Title: Choline transporter-like protein 2 (SLC44A2) in Sus scrofa

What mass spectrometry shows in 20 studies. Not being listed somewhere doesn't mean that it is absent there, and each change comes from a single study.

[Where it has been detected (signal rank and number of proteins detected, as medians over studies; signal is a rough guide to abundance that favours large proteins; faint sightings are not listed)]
lung: no. 800 of 4600 (1 study)
caudate nucleus: no. 1000 of 5100 (1 study)
glomerulus: no. 560 of 1400 (1 study)
stomach fundus: no. 780 of 2400 (1 study)
lung: no. 1300 of 6100 (1 study)
anterior pituitary cells: no. 1500 of 6400 (1 study)
pancreatic ductal organoids: no. 1900 of 8300 (1 study)
cerebral cortex: no. 1700 of 4600 (1 study)
longissimus dorsi muscle: no. 2000 of 5100 (1 study)
pituitary gland: no. 2400 of 6400 (1 study)
artery: no. 1400 of 2100 (1 study)
endometrium: no. 2400 of 5100 (1 study)
stomach pylorus: no. 2000 of 3000 (1 study)
left atrium: no. 2700 of 5200 (1 study)
lung lower lobe: no. 2100 of 3200 (1 study)
lung upper lobe: no. 2000 of 2900 (1 study)
pancreas: no. 3100 of 6500 (2 studies, 2600 to 3500)
left ventricle: no. 3000 of 5000 (1 study)
right atrium: no. 3200 of 5200 (1 study)
right ventricle: no. 3200 of 5000 (1 study)

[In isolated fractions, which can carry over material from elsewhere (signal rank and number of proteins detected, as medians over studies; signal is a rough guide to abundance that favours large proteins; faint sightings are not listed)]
gastric parietal cells, stimulation-associated vesicles: no. 87 of 2400 (1 study)
gastric parietal cells, tubulovesicles: no. 140 of 2400 (1 study)
seminal plasma, extracellular vesicles: no. 150 of 1500 (4 studies, 89 to 260)